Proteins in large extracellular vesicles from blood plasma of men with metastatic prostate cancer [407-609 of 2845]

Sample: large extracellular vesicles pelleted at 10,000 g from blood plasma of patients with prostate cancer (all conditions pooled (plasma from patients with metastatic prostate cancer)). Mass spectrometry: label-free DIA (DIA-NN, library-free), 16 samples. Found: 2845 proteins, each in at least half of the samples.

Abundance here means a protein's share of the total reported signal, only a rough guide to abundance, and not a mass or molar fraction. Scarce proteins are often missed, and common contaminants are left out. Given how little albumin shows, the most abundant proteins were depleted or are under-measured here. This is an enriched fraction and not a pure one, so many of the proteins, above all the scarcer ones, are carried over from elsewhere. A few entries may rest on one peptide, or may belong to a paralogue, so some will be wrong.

Symbol	Protein	Abundance (%)	Detected in	Known location
PRDX6	Peroxiredoxin-6	0.024	16/16	cytoplasm and lysosome
PDHB	Pyruvate dehydrogenase E1 component subunit beta, mitochondrial	0.024	16/16	mitochondrion
HSP90AA1/HSP90AB1/HSP90AB2P	Heat shock protein HSP 90-alpha	0.023	16/16	nucleus and cytoplasm
HACD4	Very-long-chain (3R)-3-hydroxyacyl-CoA dehydratase 4	0.023	16/16	endoplasmic reticulum
COX6B1	Cytochrome c oxidase subunit 6B1	0.023	16/16	mitochondrion
PCSK6	Proprotein convertase subtilisin/kexin type 6	0.023	16/16	secreted and endoplasmic reticulum
TMX3	Protein disulfide-isomerase TMX3	0.023	16/16	endoplasmic reticulum
PLP2	Proteolipid protein 2	0.023	16/16	membrane
SERPINA3	Alpha-1-antichymotrypsin	0.023	16/16	secreted
IGHV3-15/IGHV3-72	Immunoglobulin heavy variable 3-15	0.023	16/16	secreted and cell membrane
CAPZA1	F-actin-capping protein subunit alpha-1	0.023	16/16	cytoplasm and cytoskeleton
SDHB	Succinate dehydrogenase [ubiquinone] iron-sulfur subunit, mitochondrial	0.023	16/16	mitochondrion
CTSC	Dipeptidyl peptidase 1	0.023	16/16	lysosome
C1QBP	Complement component 1 Q subcomponent-binding protein, mitochondrial	0.023	16/16	mitochondrion and nucleus
EEF1A2	Elongation factor 1-alpha 2	0.022	16/16	endoplasmic reticulum
MET/SRC	Hepatocyte growth factor receptor	0.022	16/16	membrane and secreted
C4B	Complement C4-B	0.022	16/16	secreted and synapse
SERPING1	Plasma protease C1 inhibitor	0.022	16/16	secreted
ETFA	Electron transfer flavoprotein subunit alpha, mitochondrial	0.022	16/16	mitochondrion
TRAP1	Heat shock protein 75 kDa, mitochondrial	0.022	16/16	mitochondrion
OSTC	Oligosaccharyltransferase complex subunit OSTC	0.022	16/16	endoplasmic reticulum and membrane
COX6C	Cytochrome c oxidase subunit 6C	0.022	16/16	mitochondrion
APOE	Apolipoprotein E	0.022	16/16	secreted and extracellular space
PRKAR1A	cAMP-dependent protein kinase type I-alpha regulatory subunit	0.021	16/16	cell membrane
AP2B1/AP1B1	AP-2 complex subunit beta	0.021	16/16	cell membrane and membrane
NIPSNAP2	Protein NipSnap homolog 2	0.021	16/16	mitochondrion
BET1	BET1 homolog	0.021	16/16	endoplasmic reticulum and Golgi
NID2	Nidogen-2	0.021	16/16	secreted and extracellular space
ETHE1	Persulfide dioxygenase ETHE1, mitochondrial	0.021	16/16	cytoplasm and nucleus
CYB5B	Cytochrome b5 type B	0.021	16/16	mitochondrion
UGGT1	UDP-glucose:glycoprotein glucosyltransferase 1	0.021	16/16	endoplasmic reticulum
IGHV3-43/IGHV3-13/IGHV3-7	Immunoglobulin heavy variable 3-43	0.021	16/16	secreted and cell membrane
LETM1	Mitochondrial proton/calcium exchanger protein	0.021	16/16	mitochondrion
APOB	Apolipoprotein B-100	0.021	16/16	cytoplasm and secreted
HTRA2	Serine protease HTRA2, mitochondrial	0.021	16/16	mitochondrion and endoplasmic reticulum
TMEM40	Transmembrane protein 40	0.021	16/16	membrane
ZMPSTE24	CAAX prenyl protease 1 homolog	0.021	16/16	endoplasmic reticulum and nucleus
SLMAP	Sarcolemmal membrane-associated protein	0.02	16/16	cell membrane and sarcolemma
FH	Fumarate hydratase, mitochondrial	0.02	16/16	mitochondrion and cytoplasm
SDHA	Succinate dehydrogenase [ubiquinone] flavoprotein subunit, mitochondrial	0.02	16/16	mitochondrion
TM9SF2	Transmembrane 9 superfamily member 2	0.02	16/16	endosome membrane and Golgi
RASA3	Ras GTPase-activating protein 3	0.02	16/16	cell membrane
ATL3	Atlastin-3	0.02	16/16	endoplasmic reticulum
TUBA3C/TUBA3D/TUBA3E	Tubulin alpha-3C chain	0.02	16/16	cytoplasm and cytoskeleton
FLOT1	Flotillin-1	0.02	16/16	cell membrane and endosome
APP	Amyloid-beta precursor protein	0.02	16/16	cell membrane and membrane
DEFA1/DEFA3	Neutrophil defensin 1	0.02	16/16	secreted
HSPA1A/HSPA1B	Heat shock 70 kDa protein 1A	0.02	16/16	cytoplasm and nucleus
LAMP2	Lysosome-associated membrane glycoprotein 2	0.02	16/16	lysosome and endosome membrane
SLC25A24	Mitochondrial adenyl nucleotide antiporter SLC25A24	0.02	16/16	mitochondrion
AMBP	Protein AMBP	0.02	16/16	secreted and endoplasmic reticulum
SAR1A/SAR1B	Small COPII coat GTPase SAR1A	0.02	16/16	endoplasmic reticulum and Golgi
NDUFA10	NADH dehydrogenase [ubiquinone] 1 alpha subcomplex subunit 10, mitochondrial	0.02	16/16	mitochondrion
MYH14	Myosin-14	0.02	15/16	
NLRX1	NLR family member X1	0.02	16/16	mitochondrion
SHMT2	Serine hydroxymethyltransferase, mitochondrial	0.02	16/16	mitochondrion and cytoplasm
RAB2A/RAB2B	Ras-related protein Rab-2A	0.02	16/16	endoplasmic reticulum and melanosome
TMED4	Transmembrane emp24 domain-containing protein 4	0.02	16/16	endoplasmic reticulum
PNP	Purine nucleoside phosphorylase	0.019	16/16	cytoplasm
SERPINE2	Glia-derived nexin	0.019	16/16	secreted and extracellular space
TMOD1/TMOD3	Tropomodulin-1	0.019	16/16	cytoplasm and cytoskeleton
ORM1	Alpha-1-acid glycoprotein 1	0.019	16/16	secreted
PPP1CA	Serine/threonine-protein phosphatase PP1-alpha catalytic subunit	0.019	16/16	cytoplasm and nucleus
ECHS1	Enoyl-CoA hydratase, mitochondrial	0.019	16/16	mitochondrion
UQCRFS1	Cytochrome b-c1 complex subunit Rieske, mitochondrial	0.019	16/16	mitochondrion
ACOT9	Acyl-coenzyme A thioesterase 9, mitochondrial	0.019	16/16	mitochondrion
SLC27A4	Long-chain fatty acid transport protein 4	0.019	16/16	endoplasmic reticulum
HLA-H/HLA-A/HLA-C	Putative HLA class I histocompatibility antigen, alpha chain H	0.019	16/16	cell membrane
VAPA	Vesicle-associated membrane protein-associated protein A	0.019	16/16	endoplasmic reticulum and cell membrane
CYCS	Cytochrome c	0.019	16/16	mitochondrion
C1QC	Complement C1q subcomponent subunit C	0.019	16/16	secreted and cell surface
NAPA	Alpha-soluble NSF attachment protein	0.018	16/16	cell membrane
CORO1A	Coronin-1A	0.018	16/16	cytoplasm and cytoskeleton
ERP44	Endoplasmic reticulum resident protein 44	0.018	16/16	endoplasmic reticulum
ST3GAL6	Type 2 lactosamine alpha-2,3-sialyltransferase	0.018	16/16	Golgi
NDUFS1	NADH-ubiquinone oxidoreductase 75 kDa subunit, mitochondrial	0.018	16/16	mitochondrion
IGLV1-47	Immunoglobulin lambda variable 1-47	0.018	16/16	secreted and cell membrane
ALDOC	Fructose-bisphosphate aldolase C	0.018	16/16	
CD40	Tumor necrosis factor receptor superfamily member 5	0.018	16/16	cell membrane and secreted
HSP90AB1/HSP90B1	Heat shock protein HSP 90-beta	0.018	16/16	cytoplasm and melanosome
GLUD1	Glutamate dehydrogenase 1, mitochondrial	0.018	16/16	mitochondrion and endoplasmic reticulum
SPCS2	Signal peptidase complex subunit 2	0.018	16/16	endoplasmic reticulum
SSR1	Translocon-associated protein subunit alpha	0.018	16/16	endoplasmic reticulum
MTCH2	Mitochondrial carrier homolog 2	0.018	16/16	mitochondrion
CDS2	Phosphatidate cytidylyltransferase 2	0.018	16/16	endoplasmic reticulum
STEAP3	Metalloreductase STEAP3	0.018	16/16	endosome membrane
AKR7A2	Aflatoxin B1 aldehyde reductase member 2	0.018	16/16	mitochondrion and Golgi
EMD	Emerin	0.018	16/16	nucleus
TAP1	Antigen peptide transporter 1	0.018	16/16	endoplasmic reticulum
SEPTIN6/SEPTIN11	Septin-6	0.018	16/16	cytoplasm and cytoskeleton
PRAF2	PRA1 family protein 2	0.018	16/16	endosome membrane
SEPTIN2	Septin-2	0.018	16/16	cytoplasm and cytoskeleton
TSPAN9	Tetraspanin-9	0.018	16/16	membrane
LHFPL2	LHFPL tetraspan subfamily member 2 protein	0.018	16/16	membrane
SEPTIN7	Septin-7	0.017	16/16	cytoplasm and chromosome
VKORC1	Vitamin K epoxide reductase complex subunit 1	0.017	16/16	endoplasmic reticulum
DAAM1	Disheveled-associated activator of morphogenesis 1	0.017	16/16	cytoplasm and cytoskeleton
RHOA	Transforming protein RhoA	0.017	16/16	cell membrane and cytoplasm
MSN	Moesin	0.017	16/16	cell membrane and cytoplasm
ABHD11	sn-1-specific diacylglycerol lipase ABHD11	0.017	16/16	mitochondrion
SLC9A9	Sodium/hydrogen exchanger 9	0.017	16/16	late endosome membrane and early endosome membrane
TMED2	Transmembrane emp24 domain-containing protein 2	0.017	16/16	cytoplasmic vesicle membrane and cytoplasmic vesicle
PREB	Guanine nucleotide-exchange factor SEC12	0.017	16/16	endoplasmic reticulum and nucleus
ITGB5	Integrin beta-5	0.017	16/16	cell membrane
TMEM33	Transmembrane protein 33	0.017	16/16	endoplasmic reticulum and melanosome
OGDH	2-oxoglutarate dehydrogenase complex component E1	0.017	16/16	mitochondrion and nucleus
IVD	Isovaleryl-CoA dehydrogenase, mitochondrial	0.017	16/16	mitochondrion
SUCLA2	Succinate--CoA ligase [ADP-forming] subunit beta, mitochondrial	0.017	16/16	mitochondrion
SSBP1	Single-stranded DNA-binding protein, mitochondrial	0.017	16/16	mitochondrion
NRAS/KRAS	GTPase NRas	0.017	16/16	cell membrane and Golgi
ITPR2/ITPR1	Inositol 1,4,5-trisphosphate-gated calcium channel ITPR2	0.017	16/16	endoplasmic reticulum and cytoplasmic vesicle
DNM1L	Dynamin-1-like protein	0.017	16/16	cytoplasm and cytosol
RASGRP2	RAS guanyl-releasing protein 2	0.017	16/16	cytoplasm and cytosol
TXN	Thioredoxin	0.017	16/16	nucleus and cytoplasm
PRDX1/PRDX4	Peroxiredoxin-1	0.017	16/16	cytoplasm and melanosome
TMBIM1	Protein lifeguard 3	0.017	16/16	membrane and lysosome
ARHGAP18	Rho GTPase-activating protein 18	0.017	16/16	cytoplasm
DSTN	Destrin	0.016	16/16	
LAMTOR1	Ragulator complex protein LAMTOR1	0.016	16/16	lysosome and late endosome membrane
ATL1	Atlastin-1	0.016	16/16	endoplasmic reticulum and Golgi
RTN2	Reticulon-2	0.016	16/16	endoplasmic reticulum and sarcoplasmic reticulum membrane
LNPEP	Leucyl-cystinyl aminopeptidase	0.016	16/16	cell membrane and secreted
TMED7	Transmembrane emp24 domain-containing protein 7	0.016	16/16	endoplasmic reticulum and Golgi
RRAS	Ras-related protein R-Ras	0.016	16/16	cell membrane
STT3B	Dolichyl-diphosphooligosaccharide--protein glycosyltransferase subunit STT3B	0.016	16/16	endoplasmic reticulum
MAGT1	Dolichyl-diphosphooligosaccharide--protein glycosyltransferase subunit MAGT1	0.016	16/16	cell membrane and endoplasmic reticulum
ITIH4	Inter-alpha-trypsin inhibitor heavy chain H4	0.016	16/16	secreted
TIMP1	Metalloproteinase inhibitor 1	0.016	16/16	secreted
AGPAT1	1-acyl-sn-glycerol-3-phosphate acyltransferase alpha	0.016	16/16	endoplasmic reticulum
SPCS1	Signal peptidase complex subunit 1	0.016	16/16	endoplasmic reticulum
ACTR1A	Alpha-centractin	0.016	16/16	cytoplasm and cytoskeleton
CALD1	Caldesmon	0.016	16/16	cytoplasm and cytoskeleton
IQGAP2	Ras GTPase-activating-like protein IQGAP2	0.016	16/16	
COPA	Coatomer subunit alpha	0.016	16/16	cytoplasm and Golgi
ARF1	ADP-ribosylation factor 1	0.015	16/16	Golgi and synapse
ARL6IP1	ADP-ribosylation factor-like protein 6-interacting protein 1	0.015	16/16	endomembrane system and endoplasmic reticulum
C1orf198	Uncharacterized protein C1orf198	0.015	16/16	cytoplasm
NDUFA9	NADH dehydrogenase [ubiquinone] 1 alpha subcomplex subunit 9, mitochondrial	0.015	16/16	mitochondrion
IGHV3-74/IGHV3-23	Immunoglobulin heavy variable 3-74	0.015	16/16	secreted and cell membrane
DMTN	Dematin	0.015	16/16	cytoplasm and cytosol
SLC44A2	Choline transporter-like protein 2	0.015	16/16	cell membrane and mitochondrion
ACOT13	Acyl-coenzyme A thioesterase 13	0.015	16/16	cytoplasm and cytosol
PIP4P2	Type 2 phosphatidylinositol 4,5-bisphosphate 4-phosphatase	0.015	16/16	late endosome membrane and lysosome
DHCR7	7-dehydrocholesterol reductase	0.015	16/16	endoplasmic reticulum
F2	Prothrombin	0.015	16/16	secreted and extracellular space
SEC11A	Signal peptidase complex catalytic subunit SEC11A	0.015	16/16	endoplasmic reticulum
OXCT1	Succinyl-CoA:3-ketoacid coenzyme A transferase 1, mitochondrial	0.015	16/16	mitochondrion
RAB4B	Ras-related protein Rab-4B	0.015	16/16	cell membrane and early endosome membrane
SERPINC1	Antithrombin-III	0.015	16/16	secreted and extracellular space
STX4	Syntaxin-4	0.015	16/16	cell membrane and cell projection
PARK7	Parkinson disease protein 7	0.015	16/16	cell membrane and cytoplasm
CNN2	Calponin-2	0.015	16/16	
ITGA5	Integrin alpha-5	0.015	16/16	cell membrane and cell junction
NDUFV1	NADH dehydrogenase [ubiquinone] flavoprotein 1, mitochondrial	0.015	16/16	mitochondrion
MYO18A	Unconventional myosin-XVIIIa	0.014	16/16	Golgi and cytoplasm
DLAT	Dihydrolipoyllysine-residue acetyltransferase component of pyruvate dehydrogenase complex, mitochondrial	0.014	16/16	mitochondrion
NIPSNAP3B/NIPSNAP3A	Protein NipSnap homolog 3B	0.014	16/16	
GSTP1	Glutathione S-transferase P	0.014	16/16	cytoplasm and mitochondrion
TPST2	Protein-tyrosine sulfotransferase 2	0.014	16/16	Golgi
UQCRB	Cytochrome b-c1 complex subunit 7	0.014	16/16	mitochondrion
CHCHD3	MICOS complex subunit MIC19	0.014	16/16	mitochondrion and cytoplasm
ESD	S-formylglutathione hydrolase	0.014	16/16	cytoplasm and cytoplasmic vesicle
GSR	Glutathione reductase, mitochondrial	0.014	16/16	mitochondrion and cytoplasm
KATNAL2	Katanin p60 ATPase-containing subunit A-like 2	0.014	10/16	cytoplasm and cytoskeleton
MGST3	Glutathione S-transferase 3, mitochondrial	0.014	16/16	mitochondrion
VAPB/VAPA	Vesicle-associated membrane protein-associated protein B/C	0.014	16/16	endoplasmic reticulum
EPDR1	Mammalian ependymin-related protein 1	0.014	16/16	lysosome and secreted
NSDHL	Sterol-4-alpha-carboxylate 3-dehydrogenase, decarboxylating	0.014	16/16	endoplasmic reticulum and lipid droplet
IGKV3D-20/IGKV3-20	Immunoglobulin kappa variable 3D-20	0.014	16/16	secreted and cell membrane
ATP5MK	ATP synthase F(0) complex subunit k, mitochondrial	0.014	16/16	mitochondrion
IARS2	Isoleucine--tRNA ligase, mitochondrial	0.014	16/16	mitochondrion
RAP1A	Ras-related protein Rap-1A	0.014	16/16	cell membrane and cytoplasm
PCYOX1L	Prenylcysteine oxidase 1-like	0.014	16/16	secreted
OCIAD1	OCIA domain-containing protein 1	0.014	16/16	endosome
PGK1	Phosphoglycerate kinase 1	0.014	16/16	cytoplasm and cytosol
SPCS3	Signal peptidase complex subunit 3	0.014	16/16	endoplasmic reticulum
DIAPH1	Protein diaphanous homolog 1	0.014	16/16	cell membrane and cell projection
ARL8B	ADP-ribosylation factor-like protein 8B	0.014	16/16	late endosome membrane and lysosome
HLA-E	HLA class I histocompatibility antigen, alpha chain E	0.014	16/16	cell membrane and Golgi
APCS	Serum amyloid P-component	0.014	16/16	secreted
REEP5	Receptor expression-enhancing protein 5	0.014	16/16	endoplasmic reticulum and sarcoplasmic reticulum membrane
PPP1CC/PPP1CA/PPP1CB	Serine/threonine-protein phosphatase PP1-gamma catalytic subunit	0.014	16/16	cytoplasm and nucleus
HMGCL	Hydroxymethylglutaryl-CoA lyase, mitochondrial	0.013	16/16	mitochondrion and peroxisome
MPP1	55 kDa erythrocyte membrane protein	0.013	16/16	cell membrane and cell projection
LPCAT3	Lysophospholipid acyltransferase 5	0.013	16/16	endoplasmic reticulum
EHD3	EH domain-containing protein 3	0.013	16/16	recycling endosome membrane and cell membrane
ACAA2	3-ketoacyl-CoA thiolase, mitochondrial	0.013	16/16	mitochondrion
ATP2C1	Calcium-transporting ATPase type 2C member 1	0.013	16/16	Golgi
NDUFA12	NADH dehydrogenase [ubiquinone] 1 alpha subcomplex subunit 12	0.013	16/16	mitochondrion
P0DOX7	Immunoglobulin kappa light chain	0.013	16/16	secreted and cell membrane
CYFIP1	Cytoplasmic FMR1-interacting protein 1	0.013	16/16	cytoplasm and perinuclear region
CCT3	T-complex protein 1 subunit gamma	0.013	16/16	cytoplasm
HYOU1	Hypoxia up-regulated protein 1	0.013	16/16	endoplasmic reticulum
YWHAB	14-3-3 protein beta/alpha	0.013	16/16	cytoplasm and melanosome
F2RL3	Proteinase-activated receptor 4	0.013	16/16	cell membrane
ACSS1	Acetyl-coenzyme A synthetase 2-like, mitochondrial	0.013	16/16	mitochondrion
P0DOX2	Immunoglobulin alpha-2 heavy chain	0.013	16/16	secreted and cell membrane
DERL1	Derlin-1	0.013	16/16	endoplasmic reticulum
NDUFA13	NADH dehydrogenase [ubiquinone] 1 alpha subcomplex subunit 13	0.013	16/16	mitochondrion and nucleus
TMEM43	Transmembrane protein 43	0.013	16/16	endoplasmic reticulum and nucleus
CEPT1	Choline/ethanolaminephosphotransferase 1	0.013	16/16	endoplasmic reticulum and nucleus
ITIH2	Inter-alpha-trypsin inhibitor heavy chain H2	0.013	16/16	secreted
ACSL5	Long-chain-fatty-acid--CoA ligase 5	0.013	16/16	mitochondrion and endoplasmic reticulum